== ACTN4 (Actinin alpha 4) in Oryctolagus cuniculus ==

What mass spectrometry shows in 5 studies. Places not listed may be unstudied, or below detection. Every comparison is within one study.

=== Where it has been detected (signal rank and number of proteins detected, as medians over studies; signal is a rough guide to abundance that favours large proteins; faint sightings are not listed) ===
- seminal plasma — #140 of 460 (1 study)
- heart left ventricle — #500 of 4300 (1 study)
- liver (Oryctolagus cuniculus with Rabbit haemorrhagic disease virus) — #490 of 1200 (1 study)
- liver — #560 of 800 (1 study)

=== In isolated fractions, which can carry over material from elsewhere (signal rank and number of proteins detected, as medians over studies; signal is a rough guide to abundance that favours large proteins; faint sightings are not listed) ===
- brain, extracellular vesicles — #120 of 1600 (1 study)